# CUB domain containing protein 1 (CDCP1), Sus scrofa [A0A5G2QHG6]

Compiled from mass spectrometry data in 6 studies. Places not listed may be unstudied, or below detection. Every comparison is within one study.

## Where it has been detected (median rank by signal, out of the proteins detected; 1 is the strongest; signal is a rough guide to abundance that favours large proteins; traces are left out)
- anterior pituitary cells | rank 680 of 6400 (1 study)
- pancreatic ductal organoids | rank 2500 of 8300 (1 study)
- proximal colon | rank 1700 of 3500 (1 study)
- stomach fundus | rank 1400 of 2400 (1 study)
- distal colon | rank 2000 of 3200 (1 study)
- pancreas | rank 3200 of 6500 (2 studies, 2900 to 3500)

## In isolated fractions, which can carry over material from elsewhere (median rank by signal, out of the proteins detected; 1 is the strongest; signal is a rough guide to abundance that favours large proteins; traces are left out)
- gastric parietal cells, stimulation-associated vesicles | rank 520 of 2400 (1 study)
- gastric parietal cells, tubulovesicles | rank 530 of 2400 (1 study)